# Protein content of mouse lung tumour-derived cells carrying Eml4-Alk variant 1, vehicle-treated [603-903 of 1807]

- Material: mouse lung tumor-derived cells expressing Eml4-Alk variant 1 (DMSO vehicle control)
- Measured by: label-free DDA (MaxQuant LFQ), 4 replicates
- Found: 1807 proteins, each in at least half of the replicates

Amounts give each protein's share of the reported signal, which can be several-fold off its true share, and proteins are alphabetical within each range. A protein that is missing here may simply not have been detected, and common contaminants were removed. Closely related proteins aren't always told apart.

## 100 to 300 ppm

| symbol | protein name |
| --- | --- |
| Aatf | Protein AATF |
| Abcf1 | ATP-binding cassette sub-family F member 1 |
| Acaa1a/Acaa1b | 3-ketoacyl-CoA thiolase A, peroxisomal |
| Acaa2 | 3-ketoacyl-CoA thiolase, mitochondrial |
| Acaca | Acetyl-CoA carboxylase 1 |
| Acadm | Medium-chain specific acyl-CoA dehydrogenase, mitochondrial |
| Acadvl | Very long-chain specific acyl-CoA dehydrogenase, mitochondrial |
| Acat1 | Acetyl-CoA acetyltransferase, mitochondrial |
| Acin1 | Apoptotic chromatin condensation inducer in the nucleus |
| Aco1 | Cytoplasmic aconitate hydratase |
| Acot7 | Cytosolic acyl coenzyme A thioester hydrolase |
| Acot9/Acot10 | Acyl-coenzyme A thioesterase 9, mitochondrial |
| Acsl4 | Long-chain-fatty-acid--CoA ligase 4 |
| Adh5 | Alcohol dehydrogenase class-3 |
| Adsl | Adenylosuccinate lyase |
| Afdn | Afadin |
| Afg2a | ATPase family gene 2 protein homolog A |
| Ahcyl1 | S-adenosylhomocysteine hydrolase-like protein 1 |
| Ahnak2 |  |
| Aimp1 | Aminoacyl tRNA synthase complex-interacting multifunctional protein 1 |
| Aimp2 | Aminoacyl tRNA synthase complex-interacting multifunctional protein 2 |
| Akt1s1 | Proline-rich AKT1 substrate 1 |
| Alcam | CD166 antigen |
| Aldh9a1 | 4-trimethylaminobutyraldehyde dehydrogenase |
| Alyref/Alyref2 | THO complex subunit 4 |
| Anln | Anillin |
| Ap2a2 | AP-2 complex subunit alpha-2 |
| Ap2b1 | AP-2 complex subunit beta |
| Apex1 | DNA repair nuclease/redox regulator APEX1 |
| Api5 | Apoptosis inhibitor 5 |
| Arglu1 | Arginine and glutamate-rich protein 1 |
| Arhgap1 | Rho GTPase-activating protein 1 |
| Atp6v1a | V-type proton ATPase catalytic subunit A |
| Atxn10 | Ataxin-10 |
| Atxn2l | Ataxin-2-like protein |
| Bag6 | Large proline-rich protein BAG6 |
| Baz1b | Tyrosine-protein kinase BAZ1B |
| Bin1 | Myc box-dependent-interacting protein 1 |
| Blvra | Biliverdin reductase A |
| Bop1 | Ribosome biogenesis protein BOP1 |
| C1qbp | Complement component 1 Q subcomponent-binding protein, mitochondrial |
| Capns1 | Calpain small subunit 1 |
| Capza2 | F-actin-capping protein subunit alpha-2 |
| Cat | Catalase |
| Cbx5 | Chromobox protein homolog 5 |
| Cdc42 | Cell division control protein 42 homolog |
| Cdh1 | Cadherin-1 |
| Chchd3 | MICOS complex subunit Mic19 |
| Chordc1 | Cysteine and histidine-rich domain-containing protein 1 |
| Cluh | Clustered mitochondria protein homolog |
| Cnn3 | Calponin-3 |
| Coro1b | Coronin-1B |
| Cotl1 | Coactosin-like protein |
| Cox4i1 | Cytochrome c oxidase subunit 4 isoform 1, mitochondrial |
| Cpne3 | Copine-3 |
| Csnk2a1 | Casein kinase II subunit alpha |
| Cul4b | Cullin-4B |
| Cyfip1 | Cytoplasmic FMR1-interacting protein 1 |
| Dbn1 | Drebrin |
| Dcps | m7GpppX diphosphatase |
| Ddx1 | ATP-dependent RNA helicase DDX1 |
| Ddx23 | Probable ATP-dependent RNA helicase DDX23 |
| Ddx27 | Probable ATP-dependent RNA helicase DDX27 |
| Ddx46 | Probable ATP-dependent RNA helicase DDX46 |
| Ddx6 | Probable ATP-dependent RNA helicase DDX6 |
| Dek | Protein DEK |
| Dhfr | Dihydrofolate reductase |
| Dis3 | Exosome complex exonuclease RRP44 |
| Dkc1 | H/ACA ribonucleoprotein complex subunit DKC1 |
| Dld | Dihydrolipoyl dehydrogenase, mitochondrial |
| Dlst | Dihydrolipoyllysine-residue succinyltransferase component of 2-oxoglutarate dehydrogenase complex, mitochondrial |
| Dnaja1 | DnaJ homolog subfamily A member 1 |
| Dnajc7 | DnaJ homolog subfamily C member 7 |
| Dnm1l | Dynamin-1-like protein |
| Dnm2 | Dynamin-2 |
| Dpp3 | Dipeptidyl peptidase 3 |
| Drg1 | Developmentally-regulated GTP-binding protein 1 |
| Drg2 | Developmentally-regulated GTP-binding protein 2 |
| Dync1i2 | Cytoplasmic dynein 1 intermediate chain 2 |
| Dync1li1 | Cytoplasmic dynein 1 light intermediate chain 1 |
| Eef1b | Elongation factor 1-beta |
| Eif1ad | Probable RNA-binding protein EIF1AD |
| Eif3f | Eukaryotic translation initiation factor 3 subunit F |
| Eif3k | Eukaryotic translation initiation factor 3 subunit K |
| Eif5 | Eukaryotic translation initiation factor 5 |
| Elob | Elongin-B |
| Eno3 | Beta-enolase |
| Epha2 | Ephrin type-A receptor 2 |
| Eppk1 | Epiplakin |
| Etf1 | Eukaryotic peptide chain release factor subunit 1 |
| Etfa | Electron transfer flavoprotein subunit alpha, mitochondrial |
| Etfb | Electron transfer flavoprotein subunit beta |
| Ewsr1 | RNA-binding protein EWS |
| Fabp5 | Fatty acid-binding protein 5 |
| FAM120A | Constitutive coactivator of PPAR-gamma-like protein 1 |
| Far1 | Fatty acyl-CoA reductase 1 |
| Farsb | Phenylalanine--tRNA ligase beta subunit |
| Fdps | Farnesyl pyrophosphate synthase |
| Flii | Protein flightless-1 homolog |
| Ftsj3 | pre-rRNA 2'-O-ribose RNA methyltransferase FTSJ3 |
| Fubp1 | Far upstream element-binding protein 1 |
| Fubp3 | Far upstream element (FUSE) binding protein 3 |
| Fxr2 | RNA-binding protein FXR2 |
| Galk1 | Galactokinase |
| Gclc | Glutamate--cysteine ligase catalytic subunit |
| Gfpt1 | Glutamine--fructose-6-phosphate aminotransferase [isomerizing] 1 |
| Gls | Glutaminase kidney isoform, mitochondrial |
| Gnb2/Gnb4 | Guanine nucleotide-binding protein G(I)/G(S)/G(T) subunit beta-2 |
| Gpd2 | Glycerol-3-phosphate dehydrogenase, mitochondrial |
| Gsdmd | Gasdermin-D |
| Gsr | Glutathione reductase, mitochondrial |
| Gss | Glutathione synthetase |
| Gsta4 | Glutathione S-transferase A4 |
| Gsto1 | Glutathione S-transferase omega-1 |
| Gstp1 | Glutathione S-transferase P 1 |
| Gtf2f1 | General transcription factor IIF subunit 1 |
| Gtpbp4 | GTP-binding protein 4 |
| H2az2/H2az1 | Histone H2A.V |
| Hadha | Trifunctional enzyme subunit alpha, mitochondrial |
| Hadhb | Trifunctional enzyme subunit beta, mitochondrial |
| Hcfc1 | Host cell factor 1 |
| Hdac2 | Histone deacetylase 2 |
| Hk2 | Hexokinase-2 |
| Hnrnpll | Heterogeneous nuclear ribonucleoprotein L-like |
| Hnrnpul2 | Heterogeneous nuclear ribonucleoprotein U-like protein 2 |
| Hprt1 | Hypoxanthine-guanine phosphoribosyltransferase |
| Hsd17b10 | 3-hydroxyacyl-CoA dehydrogenase type-2 |
| Hsd17b4 | Peroxisomal multifunctional enzyme type 2 |
| Hspa1a/Hspa1b | Heat shock 70 kDa protein 1A |
| Huwe1 | E3 ubiquitin-protein ligase HUWE1 |
| Ide | Insulin-degrading enzyme |
| Idh1 | Isocitrate dehydrogenase [NADP] cytoplasmic |
| Idh3a | Isocitrate dehydrogenase [NAD] subunit alpha, mitochondrial |
| Idh3b | Isocitrate dehydrogenase |
| Igf2bp1 | Insulin-like growth factor 2 mRNA-binding protein 1 |
| Igf2bp2 | Insulin-like growth factor 2 mRNA-binding protein 2 |
| Ilf2 | Interleukin enhancer-binding factor 2 |
| Ipo5 | Importin-5 |
| Ipo9 | Importin-9 |
| Isyna1 | Inositol-3-phosphate synthase 1 |
| Itga2 | Integrin alpha-2 |
| Itga3 | Integrin alpha-3 |
| Itga6 | Integrin alpha-6 |
| Jup | Junction plakoglobin |
| Khdrbs1 | KH domain-containing, RNA-binding, signal transduction-associated protein 1 |
| Kif23 | Kinesin-like protein KIF23 |
| Kpna4 | Importin subunit alpha-3 |
| Ktn1 | Kinectin 1 |
| Larp4 | La-related protein 4 |
| Lig1 | DNA ligase 1 |
| Lima1 | LIM domain and actin-binding protein 1 |
| Lman1 | Protein ERGIC-53 |
| Lrrfip1 | Leucine-rich repeat flightless-interacting protein 1 |
| Macroh2a1 | Core histone macro-H2A.1 |
| Map2k1 | Dual specificity mitogen-activated protein kinase kinase 1 |
| Map2k2 | Dual specificity mitogen-activated protein kinase kinase 2 |
| Mapk1 | Mitogen-activated protein kinase 1 |
| Mapk3 | Mitogen-activated protein kinase 3 |
| Mapre1 | Microtubule-associated protein RP/EB family member 1 |
| Max | Protein max |
| Mif | Macrophage migration inhibitory factor |
| Msh6 | DNA mismatch repair protein Msh6 |
| Mta2 | Metastasis-associated protein MTA2 |
| Mtch2 | Mitochondrial carrier homolog 2 |
| Mtco2 | Cytochrome c oxidase subunit 2 |
| Mthfd1l | Monofunctional C1-tetrahydrofolate synthase, mitochondrial |
| Mydgf | Myeloid-derived growth factor |
| Myl12a | Myosin, light chain 12A, regulatory, non-sarcomeric |
| Nans | N-acetylneuraminate-9-phosphate synthase |
| Nars1 | Asparagine--tRNA ligase, cytoplasmic |
| Nasp | Nuclear autoantigenic sperm protein |
| Ncapd2 | Condensin complex subunit 1 |
| Ndufa4 | Cytochrome c oxidase subunit NDUFA4 |
| Ndufs1 | NADH-ubiquinone oxidoreductase 75 kDa subunit, mitochondrial |
| Niban1 | Protein Niban 1 |
| Nifk | MKI67 FHA domain-interacting nucleolar phosphoprotein |
| Nme1 | Nucleoside diphosphate kinase A |
| Nmt1 | Glycylpeptide N-tetradecanoyltransferase 1 |
| Nradd | Death domain-containing membrane protein NRADD |
| Nufip2 | FMR1-interacting protein NUFIP2 |
| Nup155 | Nuclear pore complex protein Nup155 |
| Nup50 | Nuclear pore complex protein Nup50 |
| Nup98 | Nuclear pore complex protein Nup98-Nup96 |
| Oat | Ornithine aminotransferase, mitochondrial |
| Ogdh | 2-oxoglutarate dehydrogenase complex component E1 |
| Ola1 | Obg-like ATPase 1 |
| Otub1 | Ubiquitin thioesterase OTUB1 |
| Oxct1 | Succinyl-CoA:3-ketoacid coenzyme A transferase 1, mitochondrial |
| Park7 | Parkinson disease protein 7 homolog |
| Pdap1 | 28 kDa heat- and acid-stable phosphoprotein |
| Pdcd11 | Protein RRP5 homolog |
| Pdha1 | Pyruvate dehydrogenase E1 component subunit alpha, somatic form, mitochondrial |
| Pdhb | Pyruvate dehydrogenase E1 component subunit beta, mitochondrial |
| Pds5b | Sister chromatid cohesion protein PDS5 homolog B |
| Pes1 | Pescadillo homolog |
| Pfkl | ATP-dependent 6-phosphofructokinase, liver type |
| Pfkm | ATP-dependent 6-phosphofructokinase, muscle type |
| Pgm1 | Phosphoglucomutase-1 |
| Pitpnb | Phosphatidylinositol transfer protein beta isoform |
| Plaa | Phospholipase A-2-activating protein |
| Plod3 | Multifunctional procollagen lysine hydroxylase and glycosyltransferase LH3 |
| Polr2b | DNA-directed RNA polymerase II subunit RPB2 |
| Pop1 | Processing of precursor 1, ribonuclease P/MRP family, (S. cerevisiae) |
| Ppib | Peptidyl-prolyl cis-trans isomerase B |
| Ppl | Periplakin |
| Ppm1g | Protein phosphatase 1G |
| Ppp2cb | Serine/threonine-protein phosphatase 2A catalytic subunit beta isoform |
| Ppp2r2a | Serine/threonine-protein phosphatase 2A 55 kDa regulatory subunit B alpha isoform |
| Prkar1a | cAMP-dependent protein kinase type I-alpha regulatory subunit |
| Prkcsh | Glucosidase 2 subunit beta |
| Prmt5 | Protein arginine N-methyltransferase 5 |
| Prpf40a | Pre-mRNA-processing factor 40 homolog A |
| Prpf6 | Pre-mRNA-processing factor 6 |
| Psma2 | Proteasome subunit alpha type-2 |
| Psma4 | Proteasome subunit alpha type-4 |
| Psmb4 | Proteasome subunit beta type-4 |
| Psmb5 | Proteasome subunit beta type-5 |
| Psmd14 | 26S proteasome non-ATPase regulatory subunit 14 |
| Psmd4 | 26S proteasome non-ATPase regulatory subunit 4 |
| Psmd5 | 26S proteasome non-ATPase regulatory subunit 5 |
| Psmd7 | 26S proteasome non-ATPase regulatory subunit 7 |
| Ptges3 | Prostaglandin E synthase 3 |
| Ptms | Parathymosin |
| Puf60 | Poly(U)-binding-splicing factor PUF60 |
| Pygb | Glycogen phosphorylase, brain form |
| Q9CWU4 | UPF0690 protein C1orf52 homolog |
| Rab1b | Ras-related protein Rab-1B |
| Rab5c | Ras-related protein Rab-5C |
| Rad23b | UV excision repair protein RAD23 homolog B |
| Rbbp4 | Histone-binding protein RBBP4 |
| Rbm25 | RNA-binding protein 25 |
| Rbm39 | RNA-binding protein 39 |
| Rbm8a | RNA-binding protein 8A |
| Rcc1 | Regulator of chromosome condensation |
| Rnps1 | RNA-binding protein with serine-rich domain 1 |
| Rpl30 | Large ribosomal subunit protein eL30 |
| Rpl36 | Large ribosomal subunit protein eL36 |
| Rpl37a | Large ribosomal subunit protein eL43 |
| Rps10 | Small ribosomal subunit protein eS10 |
| Rps6ka3 | Ribosomal protein S6 kinase alpha-3 |
| Rrm2 | Ribonucleoside-diphosphate reductase subunit M2 |
| Rrp9 | U3 small nucleolar RNA-interacting protein 2 |
| S100a10 | Protein S100-A10 |
| Sae1 | SUMO-activating enzyme subunit 1 |
| Safb | Scaffold attachment factor B1 |
| Sarnp | SAP domain-containing ribonucleoprotein |
| Sart3 | Spliceosome associated factor 3, U4/U6 recycling protein |
| Sec23b | Protein transport protein Sec23B |
| Sf3a3 | Splicing factor 3A subunit 3 |
| Sfr1 | Swi5-dependent recombination DNA repair protein 1 homolog |
| Sh3pxd2b | SH3 and PX domain-containing protein 2B |
| Shmt1 | Serine hydroxymethyltransferase, cytosolic |
| Slc16a1 | Monocarboxylate transporter 1 |
| Slc25a24 | Mitochondrial adenyl nucleotide antiporter SLC25A24 |
| Smarca4 | SWI/SNF-related matrix-associated actin-dependent regulator of chromatin subfamily A member 4 |
| Smarcc1 | SWI/SNF complex subunit SMARCC1 |
| Smchd1 | Structural maintenance of chromosomes flexible hinge domain-containing protein 1 |
| Snap23 | Synaptosomal-associated protein 23 |
| Snw1 | SNW domain-containing protein 1 |
| Srsf11 | Serine and arginine-rich splicing factor 11 |
| Ssr4 | Translocon-associated protein subunit delta |
| Ssrp1 | FACT complex subunit SSRP1 |
| Stom | Stomatin |
| Sub1 | Activated RNA polymerase II transcriptional coactivator p15 |
| Suclg1 | Succinate--CoA ligase [ADP/GDP-forming] subunit alpha, mitochondrial |
| Sugt1 | Protein SGT1 homolog |
| Supt16h | FACT complex subunit SPT16 |
| Supt5h | Transcription elongation factor SPT5 |
| Tagln2 | Transgelin-2 |
| Tes | Testin |
| Timm50 | Mitochondrial import inner membrane translocase subunit TIM50 |
| Tmed10 | Transmembrane emp24 domain-containing protein 10 |
| Tmsb10 | Thymosin beta-10 |
| Tmsb4x | Thymosin beta-4 |
| Tnpo1 | Transportin-1 |
| Tpm3 | Tropomyosin 3, gamma |
| Tpm4 | Tropomyosin alpha-4 chain |
| Tra2b | Transformer-2 protein homolog beta |
| Trnt1 | CCA tRNA nucleotidyltransferase 1, mitochondrial |
| Ttll12 | Tubulin--tyrosine ligase-like protein 12 |
| Tuba4a | Tubulin alpha-4A chain |
| Txndc5 | Thioredoxin domain-containing protein 5 |
| U2surp | U2 snRNP-associated SURP motif-containing protein |
| Uap1l1 | UDP-N-acetylhexosamine pyrophosphorylase-like protein 1 |
| Ube2n | Ubiquitin-conjugating enzyme E2 N |
| Ube2v1 | Ubiquitin-conjugating enzyme E2 variant 1 |
| Uqcrc1 | Cytochrome b-c1 complex subunit 1, mitochondrial |
| Uqcrc2 | Cytochrome b-c1 complex subunit 2, mitochondrial |
| Vapa | Vesicle-associated membrane protein-associated protein A |
| Vapb | Vesicle-associated membrane protein-associated protein B |
| Vasp | Vasodilator-stimulated phosphoprotein |
| Vat1 | Synaptic vesicle membrane protein VAT-1 homolog |
| Vdac3 | Non-selective voltage-gated ion channel VDAC3 |
| Vps35 | Vacuolar protein sorting-associated protein 35 |
| Wars1 | Tryptophan--tRNA ligase, cytoplasmic |
| Wasf2 | Actin-binding protein WASF2 |
| Xpnpep1 | Xaa-Pro aminopeptidase 1 |
| Xpo1 | Exportin-1 |
| Ybx3 | Y-box-binding protein 3 |
| Ythdf3 | YTH domain-containing family protein 3 |
| Zc3h15 | Zinc finger CCCH domain-containing protein 15 |